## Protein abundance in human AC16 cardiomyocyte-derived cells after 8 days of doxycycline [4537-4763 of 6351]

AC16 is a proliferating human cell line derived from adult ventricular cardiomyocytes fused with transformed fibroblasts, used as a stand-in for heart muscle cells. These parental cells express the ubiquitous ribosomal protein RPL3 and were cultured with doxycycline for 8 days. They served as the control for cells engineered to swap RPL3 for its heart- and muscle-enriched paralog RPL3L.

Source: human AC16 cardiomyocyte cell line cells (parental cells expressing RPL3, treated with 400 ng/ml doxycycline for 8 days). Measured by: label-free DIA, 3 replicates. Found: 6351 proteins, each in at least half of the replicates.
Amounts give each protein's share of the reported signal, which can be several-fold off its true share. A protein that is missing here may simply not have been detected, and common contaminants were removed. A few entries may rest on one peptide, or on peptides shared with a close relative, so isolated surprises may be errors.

EHBP1 (EH domain-binding protein 1) [Q8NDI1]: 15 ppm; NFAT5 (Nuclear factor of activated T-cells 5) [O94916]: 15 ppm; SMG9 (Nonsense-mediated mRNA decay factor SMG9) [Q9H0W8]: 15 ppm; UHRF2 (E3 ubiquitin-protein ligase UHRF2) [Q96PU4]: 15 ppm; RARS2 (Probable arginine--tRNA ligase, mitochondrial) [Q5T160]: 15 ppm; MYO18A (Unconventional myosin-XVIIIa) [Q92614]: 15 ppm; TAF4 (Transcription initiation factor TFIID subunit 4) [O00268]: 15 ppm; PNPLA6 (Patatin-like phospholipase domain-containing protein 6) [Q8IY17]: 15 ppm; ADO (2-aminoethanethiol dioxygenase) [Q96SZ5]: 15 ppm; TBP (TATA-box-binding protein) [P20226]: 15 ppm; BLOC1S1 (Biogenesis of lysosome-related organelles complex 1 subunit 1) [P78537]: 15 ppm; ECSIT (Evolutionarily conserved signaling intermediate in Toll pathway, mitochondrial) [Q9BQ95]: 15 ppm.
SMAGP (Small cell adhesion glycoprotein) [Q0VAQ4]: 15 ppm; FAM111B (Serine protease FAM111B) [Q6SJ93]: 15 ppm; SLC35B4 (Nucleotide sugar transporter SLC35B4) [Q969S0]: 15 ppm; PGS1 (CDP-diacylglycerol--glycerol-3-phosphate 3-phosphatidyltransferase, mitochondrial) [Q32NB8]: 15 ppm; MPP2 (MAGUK p55 subfamily member 2) [Q14168]: 15 ppm; MIS18A (Protein Mis18-alpha) [Q9NYP9]: 15 ppm; MED11 (Mediator of RNA polymerase II transcription subunit 11) [Q9P086]: 15 ppm; CHD3 (Chromodomain-helicase-DNA-binding protein 3) [Q12873]: 15 ppm; GOLGA5 (Golgin subfamily A member 5) [Q8TBA6]: 15 ppm; STK3 (Serine/threonine-protein kinase 3) [Q13188]: 15 ppm; FARP2 (FERM, ARHGEF and pleckstrin domain-containing protein 2) [O94887]: 15 ppm; DNTTIP1 (Deoxynucleotidyltransferase terminal-interacting protein 1) [Q9H147]: 15 ppm.
GLIPR2 (Golgi-associated plant pathogenesis-related protein 1) [Q9H4G4]: 15 ppm; KIF24 (Kinesin-like protein KIF24) [Q5T7B8]: 15 ppm; TARBP2 (RISC-loading complex subunit TARBP2) [Q15633]: 15 ppm; LMCD1 (LIM and cysteine-rich domains protein 1) [Q9NZU5]: 15 ppm; SLFN11 (Schlafen family member 11) [Q7Z7L1]: 15 ppm; SACS (Sacsin) [Q9NZJ4]: 15 ppm; TRPV2 (Transient receptor potential cation channel subfamily V member 2) [Q9Y5S1]: 15 ppm; BIRC5 (Baculoviral IAP repeat-containing protein 5) [O15392]: 15 ppm; NFKBIB (NF-kappa-B inhibitor beta) [Q15653]: 15 ppm; RAB2B (Ras-related protein Rab-2B) [Q8WUD1]: 15 ppm; RUFY2 (RUN and FYVE domain-containing protein 2) [Q8WXA3]: 15 ppm; CAMSAP2 (Calmodulin-regulated spectrin-associated protein 2) [Q08AD1]: 15 ppm.
PRUNE1 (Exopolyphosphatase PRUNE1) [Q86TP1]: 15 ppm; PAK4 (Serine/threonine-protein kinase PAK 4) [O96013]: 15 ppm; UCKL1 (Uridine-cytidine kinase-like 1) [Q9NWZ5]: 15 ppm; SLC19A1 (Reduced folate transporter) [P41440]: 15 ppm; RPAP1 (RNA polymerase II-associated protein 1) [Q9BWH6]: 15 ppm; BPTF (Nucleosome-remodeling factor subunit BPTF) [Q12830]: 15 ppm; ARMC10 (Armadillo repeat-containing protein 10) [Q8N2F6]: 15 ppm; SBNO1 (Protein strawberry notch homolog 1) [A3KN83]: 15 ppm; MAP3K2/MAP3K3 (Mitogen-activated protein kinase kinase kinase 2) [Q9Y2U5]: 15 ppm; ALDH4A1 (Delta-1-pyrroline-5-carboxylate dehydrogenase, mitochondrial) [P30038]: 15 ppm; CKAP2L (Cytoskeleton-associated protein 2-like) [Q8IYA6]: 15 ppm; RMND5A (E3 ubiquitin-protein transferase RMND5A) [Q9H871]: 15 ppm.
RPS6KA4 (Ribosomal protein S6 kinase alpha-4) [O75676]: 15 ppm; RAB4B (Ras-related protein Rab-4B) [P61018]: 15 ppm; GSKIP (GSK3B-interacting protein) [Q9P0R6]: 15 ppm; MELK (Maternal embryonic leucine zipper kinase) [Q14680]: 15 ppm; EIPR1 (EARP and GARP complex-interacting protein 1) [Q53HC9]: 15 ppm; FAM234A (Protein FAM234A) [Q9H0X4]: 15 ppm; DYM (Dymeclin) [Q7RTS9]: 15 ppm; WASHC2A (WASH complex subunit 2A) [Q641Q2]: 15 ppm; RFLNB (Refilin-B) [Q8N5W9]: 15 ppm; MLLT1 (Protein ENL) [Q03111]: 15 ppm; CAMK2G (Calcium/calmodulin-dependent protein kinase type II subunit gamma) [Q13555]: 15 ppm; MALT1 (Mucosa-associated lymphoid tissue lymphoma translocation protein 1) [Q9UDY8]: 15 ppm.
TMUB2 (Transmembrane and ubiquitin-like domain-containing protein 2) [Q71RG4]: 15 ppm; TSR3 (18S rRNA aminocarboxypropyltransferase) [Q9UJK0]: 15 ppm; PIK3C2A (Phosphatidylinositol 4-phosphate 3-kinase C2 domain-containing subunit alpha) [O00443]: 15 ppm; GPATCH8 (G patch domain-containing protein 8) [Q9UKJ3]: 15 ppm; OTULIN (Ubiquitin thioesterase otulin) [Q96BN8]: 15 ppm; PLEKHF2 (Pleckstrin homology domain-containing family F member 2) [Q9H8W4]: 15 ppm; NKTR (NK-tumor recognition protein) [P30414]: 15 ppm; SHISA4 (Protein shisa-4) [Q96DD7]: 15 ppm; SELENOS (Selenoprotein S) [Q9BQE4]: 15 ppm; HMGN3 (High mobility group nucleosome-binding domain-containing protein 3) [Q15651]: 15 ppm; MKLN1 (Muskelin) [Q9UL63]: 15 ppm; KAT6B (Histone acetyltransferase KAT6B) [Q8WYB5]: 15 ppm.
MAD2L1BP (MAD2L1-binding protein) [Q15013]: 15 ppm; UBTD2 (Ubiquitin domain-containing protein 2) [Q8WUN7]: 15 ppm; FRMD4A (FERM domain-containing protein 4A) [Q9P2Q2]: 15 ppm; PRPF18 (Pre-mRNA-splicing factor 18) [Q99633]: 15 ppm; COMMD1 (COMM domain-containing protein 1) [Q8N668]: 15 ppm; METTL14 (N(6)-adenosine-methyltransferase non-catalytic subunit METTL14) [Q9HCE5]: 15 ppm; IKBKB (Inhibitor of nuclear factor kappa-B kinase subunit beta) [O14920]: 15 ppm; GNL3L (Guanine nucleotide-binding protein-like 3-like protein) [Q9NVN8]: 15 ppm; MAD2L2 (Mitotic spindle assembly checkpoint protein MAD2B) [Q9UI95]: 15 ppm; SYNRG (Synergin gamma) [Q9UMZ2]: 15 ppm; SDC2 (Syndecan-2) [P34741]: 15 ppm; TRNT1 (CCA tRNA nucleotidyltransferase 1, mitochondrial) [Q96Q11]: 15 ppm.
UEVLD (Ubiquitin-conjugating enzyme E2 variant 3) [Q8IX04]: 15 ppm; HAUS5 (HAUS augmin-like complex subunit 5) [O94927]: 15 ppm; CCNY (Cyclin-Y) [Q8ND76]: 15 ppm; CTDP1 (RNA polymerase II subunit A C-terminal domain phosphatase) [Q9Y5B0]: 15 ppm; SMYD3 (Histone-lysine N-methyltransferase SMYD3) [Q9H7B4]: 15 ppm; BSDC1 (BSD domain-containing protein 1) [Q9NW68]: 15 ppm; CDH13 (Cadherin-13) [P55290]: 15 ppm; ITSN1 (Intersectin-1) [Q15811]: 15 ppm; LYPLAL1 (Lysophospholipase-like protein 1) [Q5VWZ2]: 15 ppm; LIMD1 (LIM domain-containing protein 1) [Q9UGP4]: 15 ppm; XPNPEP3 (Xaa-Pro aminopeptidase 3) [Q9NQH7]: 15 ppm; DNMBP (Dynamin-binding protein) [Q6XZF7]: 15 ppm.
FOXC2 (Forkhead box protein C2) [Q99958]: 15 ppm; CLGN (Calmegin) [O14967]: 15 ppm; MICAL1 ([F-actin]-monooxygenase MICAL1) [Q8TDZ2]: 15 ppm; FAM210A (Protein FAM210A) [Q96ND0]: 15 ppm; CNOT4 (CCR4-NOT transcription complex subunit 4) [O95628]: 15 ppm; ZNF330 (Zinc finger protein 330) [Q9Y3S2]: 15 ppm; DUSP12 (Dual specificity protein phosphatase 12) [Q9UNI6]: 15 ppm; AAGAB (Alpha- and gamma-adaptin-binding protein p34) [Q6PD74]: 15 ppm; WIPI1 (WD repeat domain phosphoinositide-interacting protein 1) [Q5MNZ9]: 14 ppm; RB1 (Retinoblastoma-associated protein) [P06400]: 14 ppm; SRCAP (Helicase SRCAP) [Q6ZRS2]: 14 ppm; AGO1 (Protein argonaute-1) [Q9UL18]: 14 ppm.
CFAP36 (Cilia- and flagella-associated protein 36) [Q96G28]: 14 ppm; SPATA33 (Spermatogenesis-associated protein 33) [Q96N06]: 14 ppm; TP53BP2 (Apoptosis-stimulating of p53 protein 2) [Q13625]: 14 ppm; POLE2 (DNA polymerase epsilon subunit 2) [P56282]: 14 ppm; KIAA1217 (Sickle tail protein homolog) [Q5T5P2]: 14 ppm; ERF (ETS domain-containing transcription factor ERF) [P50548]: 14 ppm; SGF29 (SAGA-associated factor 29) [Q96ES7]: 14 ppm; IAH1 (Isoamyl acetate-hydrolyzing esterase 1 homolog) [Q2TAA2]: 14 ppm; SH3BP1 (SH3 domain-binding protein 1) [Q9Y3L3]: 14 ppm; AKAP9 (A-kinase anchor protein 9) [Q99996]: 14 ppm; METTL26 (Methyltransferase-like 26) [Q96S19]: 14 ppm; BRAP (BRCA1-associated protein) [Q7Z569]: 14 ppm.
NT5DC3 (5'-nucleotidase domain-containing protein 3) [Q86UY8]: 14 ppm; DMAC2 (Distal membrane-arm assembly complex protein 2) [Q9NW81]: 14 ppm; XPO4 (Exportin-4) [Q9C0E2]: 14 ppm; IFT27 (Intraflagellar transport protein 27 homolog) [Q9BW83]: 14 ppm; RUNX1 (Runt-related transcription factor 1) [Q01196]: 14 ppm; B3GAT3 (Galactosylgalactosylxylosylprotein 3-beta-glucuronosyltransferase 3) [O94766]: 14 ppm; SURF1 (Surfeit locus protein 1) [Q15526]: 14 ppm; DOCK10 (Dedicator of cytokinesis protein 10) [Q96BY6]: 14 ppm; METTL16 (RNA N(6)-adenosine-methyltransferase METTL16) [Q86W50]: 14 ppm; TAF6L (TAF6-like RNA polymerase II p300/CBP-associated factor-associated factor 65 kDa subunit 6L) [Q9Y6J9]: 14 ppm; ANTXR2 (Anthrax toxin receptor 2) [P58335]: 14 ppm; RBM45 (RNA-binding protein 45) [Q8IUH3]: 14 ppm.
GULP1 (PTB domain-containing engulfment adapter protein 1) [Q9UBP9]: 14 ppm; BCL2L1 (Bcl-2-like protein 1) [Q07817]: 14 ppm; PCYOX1L (Prenylcysteine oxidase 1-like) [Q8NBM8]: 14 ppm; COG1 (Conserved oligomeric Golgi complex subunit 1) [Q8WTW3]: 14 ppm; BORCS6 (BLOC-1-related complex subunit 6) [Q96GS4]: 14 ppm; TAF10 (Transcription initiation factor TFIID subunit 10) [Q12962]: 14 ppm; PHLDB1 (Pleckstrin homology-like domain family B member 1) [Q86UU1]: 14 ppm; AVEN (Cell death regulator Aven) [Q9NQS1]: 14 ppm; DOCK9 (Dedicator of cytokinesis protein 9) [Q9BZ29]: 14 ppm; SESN2 (Sestrin-2) [P58004]: 14 ppm; SLC38A9 (Neutral amino acid transporter 9) [Q8NBW4]: 14 ppm; PTPN12 (Tyrosine-protein phosphatase non-receptor type 12) [Q05209]: 14 ppm.
DGLUCY (D-glutamate cyclase, mitochondrial) [Q7Z3D6]: 14 ppm; RAB24 (Ras-related protein Rab-24) [Q969Q5]: 14 ppm; SRGAP1 (SLIT-ROBO Rho GTPase-activating protein 1) [Q7Z6B7]: 14 ppm; BRD1 (Bromodomain-containing protein 1) [O95696]: 14 ppm; SLC25A22 (Mitochondrial glutamate carrier 1) [Q9H936]: 14 ppm; MTM1 (Myotubularin) [Q13496]: 14 ppm; AHR (Aryl hydrocarbon receptor) [P35869]: 14 ppm; REEP4 (Receptor expression-enhancing protein 4) [Q9H6H4]: 14 ppm; ABHD16A (Phosphatidylserine lipase ABHD16A) [O95870]: 14 ppm; INTS6 (Integrator complex subunit 6) [Q9UL03]: 14 ppm; GHDC (GH3 domain-containing protein) [Q8N2G8]: 14 ppm; DSN1 (Kinetochore-associated protein DSN1 homolog) [Q9H410]: 14 ppm.
CHEK2 (Serine/threonine-protein kinase Chk2) [O96017]: 14 ppm; CASP4 (Caspase-4) [P49662]: 14 ppm; PKP4 (Plakophilin-4) [Q99569]: 14 ppm; PLXNA1 (Plexin-A1) [Q9UIW2]: 14 ppm; PDE4DIP (Myomegalin) [Q5VU43]: 14 ppm; ISCA2 (Iron-sulfur cluster assembly 2 homolog, mitochondrial) [Q86U28]: 14 ppm; WNT5A (Protein Wnt-5a) [P41221]: 14 ppm; CLN6 (Ceroid-lipofuscinosis neuronal protein 6) [Q9NWW5]: 14 ppm; NAA35 (N-alpha-acetyltransferase 35, NatC auxiliary subunit) [Q5VZE5]: 14 ppm; ACBD6 (Acyl-CoA-binding domain-containing protein 6) [Q9BR61]: 14 ppm; GTF2H1 (General transcription factor IIH subunit 1) [P32780]: 14 ppm; MOXD1 (DBH-like monooxygenase protein 1) [Q6UVY6]: 14 ppm.
MPDZ (Multiple PDZ domain protein) [O75970]: 14 ppm; DTL (Denticleless protein homolog) [Q9NZJ0]: 14 ppm; USP28 (Ubiquitin carboxyl-terminal hydrolase 28) [Q96RU2]: 14 ppm; GPRASP2 (G-protein coupled receptor-associated sorting protein 2) [Q96D09]: 14 ppm; CACNA2D1 (Voltage-dependent calcium channel subunit alpha-2/delta-1) [P54289]: 14 ppm; ANAPC16 (Anaphase-promoting complex subunit 16) [Q96DE5]: 14 ppm; LYSMD3 (LysM and putative peptidoglycan-binding domain-containing protein 3) [Q7Z3D4]: 14 ppm; WDSUB1 (WD repeat, SAM and U-box domain-containing protein 1) [Q8N9V3]: 14 ppm; OTUD7B (OTU domain-containing protein 7B) [Q6GQQ9]: 14 ppm; RBMS1 (RNA-binding motif, single-stranded-interacting protein 1) [P29558]: 14 ppm; MMTAG2 (Multiple myeloma tumor-associated protein 2) [Q9BU76]: 14 ppm; MAP4K5 (Mitogen-activated protein kinase kinase kinase kinase 5) [Q9Y4K4]: 14 ppm.
RNF213 (E3 ubiquitin-protein ligase RNF213) [Q63HN8]: 14 ppm; RRN3 (RNA polymerase I-specific transcription initiation factor RRN3) [Q9NYV6]: 14 ppm; RAB29 (Ras-related protein Rab-7L1) [O14966]: 14 ppm; TRIM26 (Tripartite motif-containing protein 26) [Q12899]: 14 ppm; POLR2M (DNA-directed RNA polymerase II subunit GRINL1A, isoforms 4/5) [Q6EEV4]: 14 ppm; TNRC6B (Trinucleotide repeat-containing gene 6B protein) [Q9UPQ9]: 14 ppm; TIMELESS (Protein timeless homolog) [Q9UNS1]: 14 ppm; EEF2K (Eukaryotic elongation factor 2 kinase) [O00418]: 14 ppm; SUFU (Suppressor of fused homolog) [Q9UMX1]: 14 ppm; FNBP4 (Formin-binding protein 4) [Q8N3X1]: 14 ppm; DGAT1 (Diacylglycerol O-acyltransferase 1) [O75907]: 14 ppm; VAV2 (Guanine nucleotide exchange factor VAV2) [P52735]: 14 ppm.
DUS2 (tRNA-dihydrouridine(20) synthase [NAD(P)+]-like) [Q9NX74]: 14 ppm; DCBLD2 (Discoidin, CUB and LCCL domain-containing protein 2) [Q96PD2]: 14 ppm; CIAO2B (Cytosolic iron-sulfur assembly component 2B) [Q9Y3D0]: 14 ppm; KIF20B (Kinesin-like protein KIF20B) [Q96Q89]: 14 ppm; PTPRF (Receptor-type tyrosine-protein phosphatase F) [P10586]: 14 ppm; NFIX (Nuclear factor 1 X-type) [Q14938]: 14 ppm; EPG5 (Ectopic P granules protein 5 homolog) [Q9HCE0]: 14 ppm; TLK2 (Serine/threonine-protein kinase tousled-like 2) [Q86UE8]: 14 ppm; BLOC1S6 (Biogenesis of lysosome-related organelles complex 1 subunit 6) [Q9UL45]: 14 ppm; MT-CO3 (Cytochrome c oxidase subunit 3) [P00414]: 14 ppm; CCDC25 (Coiled-coil domain-containing protein 25) [Q86WR0]: 14 ppm; CADM4 (Cell adhesion molecule 4) [Q8NFZ8]: 14 ppm.
ATPAF2 (ATP synthase mitochondrial F1 complex assembly factor 2) [Q8N5M1]: 14 ppm; PTOV1 (Prostate tumor-overexpressed gene 1 protein) [Q86YD1]: 14 ppm; HLTF (Helicase-like transcription factor) [Q14527]: 14 ppm; DNAJC17 (DnaJ homolog subfamily C member 17) [Q9NVM6]: 14 ppm; AKAP13 (A-kinase anchor protein 13) [Q12802]: 13 ppm; GEMIN2 (Gem-associated protein 2) [O14893]: 13 ppm; HTATIP2 (Protein HTATIP2) [Q9BUP3]: 13 ppm; ELP4 (Elongator complex protein 4) [Q96EB1]: 13 ppm; NDUFC1 (NADH dehydrogenase [ubiquinone] 1 subunit C1, mitochondrial) [O43677]: 13 ppm; SELENOH (Selenoprotein H) [Q8IZQ5]: 13 ppm; CFAP298 (Cilia- and flagella-associated protein 298) [P57076]: 13 ppm; USP12/USP46 (Ubiquitin carboxyl-terminal hydrolase 12) [O75317]: 13 ppm.
ANKRD52 (Serine/threonine-protein phosphatase 6 regulatory ankyrin repeat subunit C) [Q8NB46]: 13 ppm; SNF8 (Vacuolar-sorting protein SNF8) [Q96H20]: 13 ppm; SNX16 (Sorting nexin-16) [P57768]: 13 ppm; UBAC1 (Ubiquitin-associated domain-containing protein 1) [Q9BSL1]: 13 ppm; ZMYM4 (Zinc finger MYM-type protein 4) [Q5VZL5]: 13 ppm; YTHDC2 (3'-5' RNA helicase YTHDC2) [Q9H6S0]: 13 ppm; CLIC3 (Chloride intracellular channel protein 3) [O95833]: 13 ppm; KATNAL1 (Katanin p60 ATPase-containing subunit A-like 1) [Q9BW62]: 13 ppm; LY6K (Lymphocyte antigen 6K) [Q17RY6]: 13 ppm; CPTP (Ceramide-1-phosphate transfer protein) [Q5TA50]: 13 ppm; TONSL (Tonsoku-like protein) [Q96HA7]: 13 ppm.